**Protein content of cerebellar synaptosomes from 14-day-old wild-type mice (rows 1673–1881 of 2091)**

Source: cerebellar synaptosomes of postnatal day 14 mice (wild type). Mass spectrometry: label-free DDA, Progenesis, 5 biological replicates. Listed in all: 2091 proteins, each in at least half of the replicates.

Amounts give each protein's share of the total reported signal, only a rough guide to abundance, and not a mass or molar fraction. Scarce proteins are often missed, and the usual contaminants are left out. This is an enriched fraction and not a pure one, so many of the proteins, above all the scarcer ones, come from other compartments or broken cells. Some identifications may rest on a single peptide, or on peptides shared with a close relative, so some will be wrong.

| gene | accession | name | amount (ppm) |
| --- | --- | --- | --- |
| Samd14 | Q8K070 | Sterile alpha motif domain-containing protein 14 | 28 |
| Rapgef2 | Q8CHG7 | Rap guanine nucleotide exchange factor 2 | 27 |
| Ptcd3 | Q14C51 | Small ribosomal subunit protein mS39 | 27 |
| Coro7 | Q9D2V7 | Coronin-7 | 27 |
| Vps33b | P59016 | Vacuolar protein sorting-associated protein 33B | 27 |
| Gcdh | Q60759 | Glutaryl-CoA dehydrogenase, mitochondrial | 27 |
| Tkfc | Q8VC30 | Triokinase/FMN cyclase | 27 |
| Cadm1 | Q8R5M8 | Cell adhesion molecule 1 | 27 |
| Hsdl1 | Q8BTX9 | Inactive hydroxysteroid dehydrogenase-like protein 1 | 27 |
| Rab4b | Q91ZR1 | Ras-related protein Rab-4B | 27 |
| Calb1 | P12658 | Calbindin | 27 |
| Lysmd1 | Q9D0E3 | LysM and putative peptidoglycan-binding domain-containing protein 1 | 27 |
| Cul2 | Q9D4H8 | Cullin-2 | 27 |
| Coa6 | Q8BGD8 | Cytochrome c oxidase assembly factor 6 homolog | 27 |
| Uba5 | Q8VE47 | Ubiquitin-like modifier-activating enzyme 5 | 27 |
| Hspa12a | Q8K0U4 | Heat shock 70 kDa protein 12A | 26 |
| Prex1 | Q69ZK0 | Phosphatidylinositol 3,4,5-trisphosphate-dependent Rac exchanger 1 protein | 26 |
| Kit | P05532 | Mast/stem cell growth factor receptor Kit | 26 |
| Rab23 | P35288 | Ras-related protein Rab-23 | 26 |
| Pxn | Q8VI36 | Paxillin | 26 |
| Mtx2 | O88441 | Metaxin-2 | 26 |
| Adck1 | Q9D0L4 | AarF domain-containing protein kinase 1 | 26 |
| Vcam1 | P29533 | Vascular cell adhesion protein 1 | 26 |
| Lypla2 | Q9WTL7 | Acyl-protein thioesterase 2 | 26 |
| Pten | O08586 | Phosphatidylinositol 3,4,5-trisphosphate 3-phosphatase and dual-specificity protein phosphatase PTEN | 26 |
| Pdk3 | Q922H2 | [Pyruvate dehydrogenase (acetyl-transferring)] kinase isozyme 3, mitochondrial | 26 |
| Lrpap1 | P55302 | Alpha-2-macroglobulin receptor-associated protein | 26 |
| Tmco1 | Q921L3 | Calcium load-activated calcium channel | 26 |
| Kcnj6 | P48542 | G protein-activated inward rectifier potassium channel 2 | 26 |
| Isoc2a | P85094 | Isochorismatase domain-containing protein 2A | 26 |
| Slc20a2 | Q80UP8 | Sodium-dependent phosphate transporter 2 | 26 |
| Snx18 | Q91ZR2 | Sorting nexin-18 | 25 |
| Arfgef3 | Q3UGY8 | Brefeldin A-inhibited guanine nucleotide-exchange protein 3 | 25 |
| Adsl | P54822 | Adenylosuccinate lyase | 25 |
| Abraxas2 | Q3TCJ1 | BRISC complex subunit Abraxas 2 | 25 |
| Acss2 | Q9QXG4 | Acetyl-coenzyme A synthetase, cytoplasmic | 25 |
| Gmppb | Q8BTZ7 | Mannose-1-phosphate guanylyltransferase catalytic subunit beta | 25 |
| Exoc7 | O35250 | Exocyst complex component 7 | 25 |
| Bcas3 | Q8CCN5 | BCAS3 microtubule associated cell migration factor | 25 |
| Slc12a9 | Q99MR3 | Solute carrier family 12 member 9 | 25 |
| Mcrip1 | Q3UGS4 | Mapk-regulated corepressor-interacting protein 1 | 25 |
| Hopx | Q8R1H0 | Homeodomain-only protein | 25 |
| Atg7 | Q9D906 | Ubiquitin-like modifier-activating enzyme ATG7 | 24 |
| Wipi2 | Q80W47 | WD repeat domain phosphoinositide-interacting protein 2 | 24 |
| Arhgef12 | Q8R4H2 | Rho guanine nucleotide exchange factor 12 | 24 |
| Cnksr3 | Q8BMA3 | Connector enhancer of kinase suppressor of ras 3 | 24 |
| Eml4 | Q3UMY5 | Echinoderm microtubule-associated protein-like 4 | 24 |
| Timm13 | P62075 | Mitochondrial import inner membrane translocase subunit Tim13 | 24 |
| Map6d1 | Q14BB9 | MAP6 domain-containing protein 1 | 24 |
| Rap2a | Q80ZJ1 | Ras-related protein Rap-2a | 24 |
| Map1s | Q8C052 | Microtubule-associated protein 1S | 24 |
| Stim1 | P70302 | Stromal interaction molecule 1 | 24 |
| Ssbp1 | Q9CYR0 | Single-stranded DNA-binding protein, mitochondrial | 24 |
| Cryzl2 | Q3UNZ8 | Quinone oxidoreductase-like protein 2 | 24 |
| Pitpnm1 | O35954 | Membrane-associated phosphatidylinositol transfer protein 1 | 24 |
| Arih1 | Q9Z1K5 | E3 ubiquitin-protein ligase ARIH1 | 24 |
| H3-5 | P02301 | Histone H3.3C | 24 |
| Gba1 | P17439 | Lysosomal acid glucosylceramidase | 24 |
| Tpm1 | P58771 | Tropomyosin alpha-1 chain | 24 |
| Tacc2 | Q9JJG0 | Transforming acidic coiled-coil-containing protein 2 | 24 |
| Clip1 | Q922J3 | CAP-Gly domain-containing linker protein 1 | 23 |
| Slc8a1 | P70414 | Sodium/calcium exchanger 1 | 23 |
| Mark3 | Q03141 | MAP/microtubule affinity-regulating kinase 3 | 23 |
| Exoc8 | Q6PGF7 | Exocyst complex component 8 | 23 |
| Fxr2 | Q9WVR4 | RNA-binding protein FXR2 | 23 |
| Gclm | O09172 | Glutamate--cysteine ligase regulatory subunit | 23 |
| Acp6 | Q8BP40 | Lysophosphatidic acid phosphatase type 6 | 23 |
| Rftn2 | Q8CHX7 | Raftlin-2 | 23 |
| Map2k1 | P31938 | Dual specificity mitogen-activated protein kinase kinase 1 | 23 |
| Entpd2 | O55026 | Ectonucleoside triphosphate diphosphohydrolase 2 | 23 |
| Brk1 | Q91VR8 | Protein BRICK1 | 23 |
| Lars1 | Q8BMJ2 | Leucine--tRNA ligase, cytoplasmic | 23 |
| Lingo1 | Q9D1T0 | Leucine-rich repeat and immunoglobulin-like domain-containing nogo receptor-interacting protein 1 | 23 |
| Btbd8 | D3YUB6 | BTB/POZ domain-containing protein 8 | 23 |
| Cdk17 | Q8K0D0 | Cyclin-dependent kinase 17 | 23 |
| Arhgap44 | Q5SSM3 | Rho GTPase-activating protein 44 | 22 |
| L2hgdh | Q91YP0 | L-2-hydroxyglutarate dehydrogenase, mitochondrial | 22 |
| Dip2a | Q8BWT5 | Disco-interacting protein 2 homolog A | 22 |
| Nenf | Q9CQ45 | Neudesin | 22 |
| Armcx2 | Q6A058 | Armadillo repeat-containing X-linked protein 2 | 22 |
| Mrps22 | Q9CXW2 | Small ribosomal subunit protein mS22 | 22 |
| Gabrb3 | P63080 | Gamma-aminobutyric acid receptor subunit beta-3 | 22 |
| C2cd2l | Q80X80 | Phospholipid transfer protein C2CD2L | 22 |
| Lrrc59 | Q922Q8 | Leucine-rich repeat-containing protein 59 | 22 |
| Carmil1 | Q6EDY6 | F-actin-uncapping protein LRRC16A | 22 |
| Fsd1l | Q8BYN5 | FSD1-like protein | 22 |
| Cspg4 | Q8VHY0 | Chondroitin sulfate proteoglycan 4 | 22 |
| Eif4g3 | Q80XI3 | Eukaryotic translation initiation factor 4 gamma 3 | 22 |
| Bpnt2 | Q80V26 | Golgi-resident adenosine 3',5'-bisphosphate 3'-phosphatase | 22 |
| Ppm1b | P36993 | Protein phosphatase 1B | 22 |
| Akt3 | Q9WUA6 | RAC-gamma serine/threonine-protein kinase | 22 |
| Bcap31 | Q61335 | B-cell receptor-associated protein 31 | 22 |
| Mrpl15 | Q9CPR5 | Large ribosomal subunit protein uL15m | 22 |
| Hmgb2 | P30681 | High mobility group protein B2 | 22 |
| Mrps35 | Q8BJZ4 | Small ribosomal subunit protein mS35 | 22 |
| Rap2b | P61226 | Ras-related protein Rap-2b | 21 |
| Psmd8 | Q9CX56 | 26S proteasome non-ATPase regulatory subunit 8 | 21 |
| Cpd | O89001 | Carboxypeptidase D | 21 |
| Manf | Q9CXI5 | Mesencephalic astrocyte-derived neurotrophic factor | 21 |
| Mark2 | Q05512 | Serine/threonine-protein kinase MARK2 | 21 |
| Optn | Q8K3K8 | Optineurin | 21 |
| Plgrkt | Q9D3P8 | Plasminogen receptor (KT) | 21 |
| Hdhd2 | Q3UGR5 | Haloacid dehalogenase-like hydrolase domain-containing protein 2 | 21 |
| Ppp2r2c | Q8BG02 | Serine/threonine-protein phosphatase 2A 55 kDa regulatory subunit B gamma isoform | 21 |
| Prex2 | Q3LAC4 | Phosphatidylinositol 3,4,5-trisphosphate-dependent Rac exchanger 2 protein | 21 |
| Dgkz | Q80UP3 | Diacylglycerol kinase zeta | 21 |
| Rps7 | P62082 | Small ribosomal subunit protein eS7 | 21 |
| Ndel1 | Q9ERR1 | Nuclear distribution protein nudE-like 1 | 21 |
| Nacad | Q5SWP3 | NAC-alpha domain-containing protein 1 | 21 |
| Ecpas | Q6PDI5 | Proteasome adapter and scaffold protein ECM29 | 21 |
| Dctn6 | Q9WUB4 | Dynactin subunit 6 | 21 |
| Lman2 | Q9DBH5 | Vesicular integral-membrane protein VIP36 | 21 |
| Golim4 | Q8BXA1 | Golgi integral membrane protein 4 | 21 |
| Coa7 | Q921H9 | Cytochrome c oxidase assembly factor 7 | 20 |
| Ccdc22 | Q9JIG7 | Coiled-coil domain-containing protein 22 | 20 |
| Gps1 | Q99LD4 | COP9 signalosome complex subunit 1 | 20 |
| Nherf2 | Q9JHL1 | Na(+)/H(+) exchange regulatory cofactor NHE-RF2 | 20 |
| Clmp | Q8R373 | CXADR-like membrane protein | 20 |
| Suox | Q8R086 | Sulfite oxidase, mitochondrial | 20 |
| Unc5b | Q8K1S3 | Netrin receptor UNC5B | 20 |
| Atat1 | Q8K341 | Alpha-tubulin N-acetyltransferase 1 | 20 |
| Pafah1b2 | Q61206 | Platelet-activating factor acetylhydrolase IB subunit alpha2 | 20 |
| Tsc2 | Q61037 | Tuberin | 20 |
| Etf1 | Q8BWY3 | Eukaryotic peptide chain release factor subunit 1 | 20 |
| Gabrb2 | P63137 | Gamma-aminobutyric acid receptor subunit beta-2 | 20 |
| Sec61a1 | P61620 | Protein transport protein Sec61 subunit alpha isoform 1 | 20 |
| Kcna2 | P63141 | Potassium voltage-gated channel subfamily A member 2 | 20 |
| Ajm1 | A2AJA9 | Apical junction component 1 homolog | 20 |
| Ptpa | P58389 | Serine/threonine-protein phosphatase 2A activator | 20 |
| Dpp10 | Q6NXK7 | Inactive dipeptidyl peptidase 10 | 19 |
| Pdpr | Q7TSQ8 | Pyruvate dehydrogenase phosphatase regulatory subunit, mitochondrial | 19 |
| Rpl34 | Q9D1R9 | Large ribosomal subunit protein eL34 | 19 |
| D2hgdh | Q8CIM3 | D-2-hydroxyglutarate dehydrogenase, mitochondrial | 19 |
| Zdhhc17 | Q80TN5 | Palmitoyltransferase ZDHHC17 | 19 |
| Larp1 | Q6ZQ58 | La-related protein 1 | 19 |
| Gatm | Q9D964 | Glycine amidinotransferase, mitochondrial | 19 |
| Srp68 | Q8BMA6 | Signal recognition particle subunit SRP68 | 19 |
| Capn5 | O08688 | Calpain-5 | 19 |
| Stk11 | Q9WTK7 | Serine/threonine-protein kinase STK11 | 19 |
| Grm2 | Q14BI2 | Metabotropic glutamate receptor 2 | 19 |
| Rab15 | Q8K386 | Ras-related protein Rab-15 | 19 |
| Timmdc1 | Q8BUY5 | Complex I assembly factor TIMMDC1, mitochondrial | 19 |
| Tfrc | Q62351 | Transferrin receptor protein 1 | 19 |
| Slirp | Q9D8T7 | SRA stem-loop-interacting RNA-binding protein, mitochondrial | 19 |
| Ppox | P51175 | Protoporphyrinogen oxidase | 19 |
| Tpd52 | Q62393 | Tumor protein D52 | 19 |
| Armc6 | Q8BNU0 | Armadillo repeat-containing protein 6 | 19 |
| Tppp | Q7TQD2 | Tubulin polymerization-promoting protein | 19 |
| Cacna2d3 | Q9Z1L5 | Voltage-dependent calcium channel subunit alpha-2/delta-3 | 19 |
| Asap2 | Q7SIG6 | Arf-GAP with SH3 domain, ANK repeat and PH domain-containing protein 2 | 18 |
| Abhd6 | Q8R2Y0 | Monoacylglycerol lipase ABHD6 | 18 |
| Unc5c | O08747 | Netrin receptor UNC5C | 18 |
| Sqstm1 | Q64337 | Sequestosome-1 | 18 |
| Htt | P42859 | Huntingtin | 18 |
| Chp1 | P61022 | Calcineurin B homologous protein 1 | 18 |
| Atg3 | Q9CPX6 | Ubiquitin-like-conjugating enzyme ATG3 | 18 |
| Aldh16a1 | Q571I9 | Aldehyde dehydrogenase family 16 member A1 | 18 |
| Iqgap1 | Q9JKF1 | Ras GTPase-activating-like protein IQGAP1 | 18 |
| Dock11 | A2AF47 | Dedicator of cytokinesis protein 11 | 18 |
| Fmr1 | P35922 | Fragile X messenger ribonucleoprotein 1 | 18 |
| Praf2 | Q9JIG8 | PRA1 family protein 2 | 18 |
| Rexo2 | Q9D8S4 | Oligoribonuclease, mitochondrial | 18 |
| Ppp1r16b | Q8VHQ3 | Protein phosphatase 1 regulatory inhibitor subunit 16B | 18 |
| Sphkap | Q6NSW3 | A-kinase anchor protein SPHKAP | 18 |
| Tagln2 | Q9WVA4 | Transgelin-2 | 18 |
| Gstk1 | Q9DCM2 | Glutathione S-transferase kappa 1 | 18 |
| Specc1 | Q5SXY1 | Cytospin-B | 18 |
| Pip4p2 | Q9CZX7 | Type 2 phosphatidylinositol 4,5-bisphosphate 4-phosphatase | 18 |
| Farsb | Q9WUA2 | Phenylalanine--tRNA ligase beta subunit | 18 |
| Cul3 | Q9JLV5 | Cullin-3 | 18 |
| Zmpste24 | Q80W54 | CAAX prenyl protease 1 homolog | 18 |
| Hbb-b1 | P02088 | Hemoglobin subunit beta-1 | 17 |
| Ipo9 | Q91YE6 | Importin-9 | 17 |
| Ergic2 | Q9CR89 | Endoplasmic reticulum-Golgi intermediate compartment protein 2 | 17 |
| Tuba1a | P68369 | Tubulin alpha-1A chain | 17 |
| Rps23 | P62267 | Small ribosomal subunit protein uS12 | 17 |
| Vps18 | Q8R307 | Vacuolar protein sorting-associated protein 18 homolog | 17 |
| Ap1g1 | P22892 | AP-1 complex subunit gamma-1 | 17 |
| Arfgap2 | Q99K28 | ADP-ribosylation factor GTPase-activating protein 2 | 17 |
| Srpk2 | O54781 | SRSF protein kinase 2 | 17 |
| Mia3 | Q8BI84 | Transport and Golgi organization protein 1 homolog | 17 |
| Pam16 | Q9CQV1 | Mitochondrial import inner membrane translocase subunit TIM16 | 17 |
| Mdga1 | Q0PMG2 | MAM domain-containing glycosylphosphatidylinositol anchor protein 1 | 17 |
| Coq9 | Q8K1Z0 | Ubiquinone biosynthesis protein COQ9, mitochondrial | 17 |
| Akap5 | D3YVF0 | A-kinase anchor protein 5 | 17 |
| Sparcl1 | P70663 | SPARC-like protein 1 | 17 |
| Rab11fip2 | G3XA57 | Rab11 family-interacting protein 2 | 17 |
| Rnf14 | Q9JI90 | E3 ubiquitin-protein ligase RNF14 | 17 |
| Tbc1d12 | Q6A039 | TBC1 domain family member 12 | 17 |
| Cnnm3 | Q32NY4 | Metal transporter CNNM3 | 17 |
| Nsdhl | Q9R1J0 | Sterol-4-alpha-carboxylate 3-dehydrogenase, decarboxylating | 17 |
| Cyfip1 | Q7TMB8 | Cytoplasmic FMR1-interacting protein 1 | 16 |
| Chordc1 | Q9D1P4 | Cysteine and histidine-rich domain-containing protein 1 | 16 |
| Pacsin2 | Q9WVE8 | Protein kinase C and casein kinase substrate in neurons protein 2 | 16 |
| Psmd9 | Q9CR00 | 26S proteasome non-ATPase regulatory subunit 9 | 16 |
| Eif3d | O70194 | Eukaryotic translation initiation factor 3 subunit D | 16 |
| H2bc7 | P10853 | Histone H2B type 1-F/J/L | 16 |
| FAM120A | Q6A0A9 | Constitutive coactivator of PPAR-gamma-like protein 1 | 16 |
| Dlgap4 | B1AZP2 | Disks large-associated protein 4 | 16 |
| Dek | Q7TNV0 | Protein DEK | 16 |
| Cpt1a | P97742 | Carnitine O-palmitoyltransferase 1, liver isoform | 16 |
| Arvcf | P98203 | Splicing regulator ARVCF | 16 |
| Rae1 | Q8C570 | mRNA export factor | 16 |
| Washc2 | Q6PGL7 | WASH complex subunit 2 | 16 |
| Mtarc2 | Q922Q1 | Mitochondrial amidoxime reducing component 2 | 16 |
| Golm2 | Q6P2L7 | Protein GOLM2 | 16 |
| Amt | Q8CFA2 | Aminomethyltransferase, mitochondrial | 16 |
| Q6PIU9 | Q6PIU9 | Uncharacterized protein FLJ45252 homolog | 16 |
| Kazn | Q69ZS8 | Kazrin | 16 |